Proximity biotinylation by AIS-targeted versus untargeted neurofascin-186 in cultured rat hippocampal neurons

Cultured rat embryonic hippocampal neurons were transduced with adenovirus expressing the promiscuous biotin ligase BirA* fused to neurofascin-186 (NF186), a cell adhesion molecule concentrated at the axon initial segment. The ligase biotinylates proteins within about 10 nm, and biotinylated proteins were captured on streptavidin and identified by mass spectrometry. The control chimera lacks the five-residue FIGQY motif that binds ankyrin-G, so it does not reach the axon initial segment. Proteins favoured by the full-length fusion are candidates for the axon initial segment's membrane-proximal proteome.

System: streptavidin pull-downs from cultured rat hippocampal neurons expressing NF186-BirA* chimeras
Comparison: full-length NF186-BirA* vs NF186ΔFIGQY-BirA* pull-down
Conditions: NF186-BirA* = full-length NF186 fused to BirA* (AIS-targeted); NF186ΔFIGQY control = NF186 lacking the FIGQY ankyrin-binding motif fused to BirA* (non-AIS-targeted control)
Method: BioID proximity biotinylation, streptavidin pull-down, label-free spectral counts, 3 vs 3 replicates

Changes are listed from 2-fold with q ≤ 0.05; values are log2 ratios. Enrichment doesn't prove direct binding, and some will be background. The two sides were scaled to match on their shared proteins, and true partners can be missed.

Of 1766 proteins tested, 3 were enriched.

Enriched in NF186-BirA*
Ank3: +6.2, 3/3 agree

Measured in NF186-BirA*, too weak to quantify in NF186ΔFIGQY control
Arhgap21: 3/3 replicates
Mical3: 3/3 replicates

Ankyrin-3 (ankyrin-G), the scaffold that binds NF186 through the deleted FIGQY motif, shows a roughly 76-fold gain, as expected when the bait reaches the axon initial segment. The actin-regulating monooxygenase Mical3 and the Rho GTPase-activating protein Arhgap21 were not detected with the control bait. Both baits are overexpressed and label nearby proteins wherever they sit, so the comparison reports proximity rather than amount in the cell.